# Os02g0761400 – Os02g0761400 protein, Oryza sativa

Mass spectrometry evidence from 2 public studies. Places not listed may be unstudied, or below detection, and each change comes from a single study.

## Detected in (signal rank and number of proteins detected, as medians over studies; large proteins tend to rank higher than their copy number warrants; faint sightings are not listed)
  seedling [no. 1400 of 4200 (1 study)]
  shoot [no. 1900 of 4300 (1 study)]
  shoot (Oryza sativa with Rhizoctonia solani) [no. 2100 of 4300 (1 study)]